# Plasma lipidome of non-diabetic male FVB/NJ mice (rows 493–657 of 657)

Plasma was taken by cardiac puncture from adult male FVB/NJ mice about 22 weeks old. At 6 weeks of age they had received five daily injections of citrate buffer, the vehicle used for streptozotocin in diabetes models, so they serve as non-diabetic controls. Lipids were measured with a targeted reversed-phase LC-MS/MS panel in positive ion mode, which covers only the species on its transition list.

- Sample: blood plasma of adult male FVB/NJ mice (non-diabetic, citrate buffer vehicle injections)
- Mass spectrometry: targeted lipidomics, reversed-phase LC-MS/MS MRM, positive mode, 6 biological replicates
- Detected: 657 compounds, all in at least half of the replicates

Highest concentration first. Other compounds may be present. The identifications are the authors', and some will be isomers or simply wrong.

| Rank | Molecule | Seen in |
| --- | --- | --- |
| 493 | Cer 17:1;O2/24:0 | 6/6 |
| 494 | PE 16:0_16:0 | 6/6 |
| 495 | PE P-19:0/20:4 | 6/6 |
| 496 | GM3 18:1;O2/24:0 | 6/6 |
| 497 | PE P-16:0/18:3 | 6/6 |
| 498 | Hex2Cer 18:1;O2/24:0 | 6/6 |
| 499 | CA 24:1;O5 | 6/6 |
| 500 | GM3 18:1;O2/16:0 | 6/6 |
| 501 | Ubiquinone | 6/6 |
| 502 | TG O-32:1_18:1 | 6/6 |
| 503 | TG O-32:1_18:2 | 6/6 |
| 504 | PS 40:5 | 6/6 |
| 505 | CAR 18:2 | 6/6 |
| 506 | PE 16:0;Me_22:6 | 6/6 |
| 507 | LPC 26:0 | 6/6 |
| 508 | PC P-15:0/20:4 | 6/6 |
| 509 | SPB 18:1;O2 | 6/6 |
| 510 | PE 36:0 | 6/6 |
| 511 | SM 38:3;O2 | 6/6 |
| 512 | PC O-44:6 | 6/6 |
| 513 | Cer 18:0;O/22:0 | 6/6 |
| 514 | PS 36:1 | 6/6 |
| 515 | Hex2Cer 18:1;O2/24:1 | 6/6 |
| 516 | Cer 17:1;O2/24:1 | 6/6 |
| 517 | SM 34:3;O2 | 6/6 |
| 518 | LPE P-20:0 | 6/6 |
| 519 | TG O-34:1_16:1 | 6/6 |
| 520 | CAR 14:0 | 6/6 |
| 521 | PC 35:5 | 6/6 |
| 522 | Hex2Cer 18:1;O2/22:0 | 6/6 |
| 523 | PC P-16:0/18:3 | 6/6 |
| 524 | PC O-46:7 | 6/6 |
| 525 | PE P-18:1/18:3 | 6/6 |
| 526 | PE P-18:1/20:5 | 6/6 |
| 527 | GM3 18:1;O2/18:0 | 6/6 |
| 528 | CE 24:0 | 6/6 |
| 529 | PC 34:5 | 6/6 |
| 530 | GM3 18:1;O2/20:0 | 6/6 |
| 531 | PC 34:2;O | 6/6 |
| 532 | Hex2Cer 18:1;O2/18:0 | 6/6 |
| 533 | Hex3Cer 18:1;O2/16:0 | 6/6 |
| 534 | LPE P-18:1 | 6/6 |
| 535 | Cer 18:1;O/22:0 | 6/6 |
| 536 | PE 16:0;Me_18:2 | 6/6 |
| 537 | HexCer 18:1;O2/18:0 | 6/6 |
| 538 | PE P-18:1/20:3 | 6/6 |
| 539 | Cer 18:0;O2/20:0 | 6/6 |
| 540 | Cer 18:2;O2/23:0 | 6/6 |
| 541 | SM 44:1;O2 | 6/6 |
| 542 | TG O-35:1_17:1 | 6/6 |
| 543 | PA 34:1 | 6/6 |
| 544 | PS 38:5 | 6/6 |
| 545 | LPC P-20:0 | 6/6 |
| 546 | SM 16:1;O2/19:0 | 6/6 |
| 547 | Cer 18:1;O/24:1 | 6/6 |
| 548 | Cer 18:1;O/24:0 | 6/6 |
| 549 | PC P-16:0/14:0 | 6/6 |
| 550 | TG O-37:3_17:1 | 6/6 |
| 551 | Cer 18:1;O2/18:0 | 6/6 |
| 552 | Cer 18:0;O/24:0 | 6/6 |
| 553 | Cer 18:0;O/24:1 | 6/6 |
| 554 | LPC P-18:1 | 6/6 |
| 555 | HexCer 18:2;O2/20:0 | 6/6 |
| 556 | GM3 18:2;O2/24:1 | 6/6 |
| 557 | PE 16:0;Me_20:4 | 6/6 |
| 558 | CAR 12:1 | 6/6 |
| 559 | PC 36:4;O | 6/6 |
| 560 | SPBP 16:1;O2 | 6/6 |
| 561 | SHexCer 18:1;O2/16:0 | 6/6 |
| 562 | PA 36:3 | 6/6 |
| 563 | Cer 17:1;O2/23:0 | 6/6 |
| 564 | PS 38:3 | 6/6 |
| 565 | Cer 18:0;O/23:0 | 6/6 |
| 566 | SM 17:1;O2/14:0 | 6/6 |
| 567 | LPC 22:6;O | 6/6 |
| 568 | LPC O-24:2 | 6/6 |
| 569 | SM 35:2;O2 | 6/6 |
| 570 | Hex2Cer 18:2;O2/24:1 | 6/6 |
| 571 | Cer 18:1;O2/21:0 | 6/6 |
| 572 | HexCer 16:1;O2/22:0 | 6/6 |
| 573 | Cer 18:0;O/20:0 | 6/6 |
| 574 | Hex3Cer 18:1;O2/24:0 | 6/6 |
| 575 | LPC 20:4;O | 6/6 |
| 576 | PC O-46:8 | 6/6 |
| 577 | Cer 16:1;O2/24:0 | 6/6 |
| 578 | TG O-33:0_17:1 | 6/6 |
| 579 | SHexCer 18:1;O2/24:1 | 6/6 |
| 580 | Hex3Cer 18:1;O2/18:0 | 6/6 |
| 581 | PA 36:1 | 6/6 |
| 582 | CAR 14:2 | 6/6 |
| 583 | Hex3Cer 18:1;O2/24:1 | 6/6 |
| 584 | SM 18:0;O2/14:0 | 6/6 |
| 585 | SHexCer 18:1;O2/24:0;O | 6/6 |
| 586 | CAR 12:0 | 6/6 |
| 587 | Hex2Cer 18:1;O2/20:0 | 6/6 |
| 588 | PC 38:6;O | 6/6 |
| 589 | Hex3Cer 18:1;O2/22:0 | 6/6 |
| 590 | PA 36:4 | 6/6 |
| 591 | Cer 18:1;O/20:0 | 6/6 |
| 592 | TG O-37:2_17:1 | 6/6 |
| 593 | Cer 18:1;O2/26:0 | 6/6 |
| 594 | CAR 24:0 | 6/6 |
| 595 | PE 16:0;Me_18:1 | 6/6 |
| 596 | Hex2Cer 18:2;O2/18:0 | 6/6 |
| 597 | SHexCer 18:1;O2/24:0 | 6/6 |
| 598 | Cer 16:1;O2/22:0 | 6/6 |
| 599 | HexCer 16:1;O2/24:0 | 6/6 |
| 600 | Cer 18:1;O/23:0 | 6/6 |
| 601 | LPC 18:2;O | 6/6 |
| 602 | Cer 19:1;O2/24:0 | 6/6 |
| 603 | LPC P-17:0 | 6/6 |
| 604 | PA 40:6 | 6/6 |
| 605 | CAR 20:4 | 6/6 |
| 606 | Hex3Cer 18:1;O2/20:0 | 6/6 |
| 607 | Cer 18:2;O2/16:0 | 6/6 |
| 608 | Cer 16:1;O2/24:1 | 6/6 |
| 609 | Cer 18:0;O2/18:0 | 6/6 |
| 610 | CAR 18:1;O | 6/6 |
| 611 | CAR 17:0 | 6/6 |
| 612 | Cer 20:1;O2/24:0 | 6/6 |
| 613 | CAR 18:0;O | 6/6 |
| 614 | Cer 18:2;O2/20:0 | 6/6 |
| 615 | SHexCer 18:1;O2/16:0;O | 6/6 |
| 616 | CAR 24:1;O | 6/6 |
| 617 | CAR 18:3 | 6/6 |
| 618 | SHexCer 18:1;O2/24:1;O | 5/6 |
| 619 | Cer 17:1;O2/18:0 | 6/6 |
| 620 | CAR 10:0 | 6/6 |
| 621 | CAR 24:1 | 6/6 |
| 622 | Cer 17:1;O2/16:0 | 6/6 |
| 623 | Cer 16:1;O2/23:0 | 6/6 |
| 624 | Cer 17:1;O2/20:0 | 6/6 |
| 625 | Cer 20:1;O2/22:0 | 6/6 |
| 626 | Cer 19:1;O2/24:1 | 6/6 |
| 627 | CAR 15:0 | 6/6 |
| 628 | Cer 19:1;O2/22:0 | 6/6 |
| 629 | Cer 20:1;O2/24:1 | 6/6 |
| 630 | CerP 18:1;O2/16:0 | 6/6 |
| 631 | Cer 18:2;O2/18:0 | 6/6 |
| 632 | Cer 20:1;O2/26:0 | 6/6 |
| 633 | Cer 18:1;O2/19:0 | 6/6 |
| 634 | CAR 16:0;O | 6/6 |
| 635 | CAR 13:0 | 6/6 |
| 636 | PC P-46:8 | 6/6 |
| 637 | CAR 20:3 | 6/6 |
| 638 | Cer 18:2;O2/21:0 | 6/6 |
| 639 | HexCer 18:2;O2/18:0 | 6/6 |
| 640 | CAR 16:1;O | 6/6 |
| 641 | Cer 18:2;O2/26:0 | 6/6 |
| 642 | HexCer 16:1;O2/20:0 | 5/6 |
| 643 | Cer 19:1;O2/20:0 | 5/6 |
| 644 | CAR 24:0;O | 6/6 |
| 645 | Cer 18:1;O2/14:0 | 6/6 |
| 646 | CAR 14:0;O or HexCer 16:1;O2/18:0 | 5/6 |
| 647 | Cer 19:1;O2/23:0 | 5/6 |
| 648 | Cer 19:1;O2/26:0 | 5/6 |
| 649 | Cer 16:1;O2/20:0 | 6/6 |
| 650 | CAR 14:1;O | 5/6 |
| 651 | CAR 20:5 | 5/6 |
| 652 | Cer 20:1;O2/23:0 | 6/6 |
| 653 | Cer 16:1;O2/16:0 | 4/6 |
| 654 | Hex2Cer 16:1;O2/16:0 | 4/6 |
| 655 | GM1 18:1;O2/16:0 | 4/6 |
| 656 | CAR 26:0 | 3/6 |
| 657 | CAR 26:1 | 3/6 |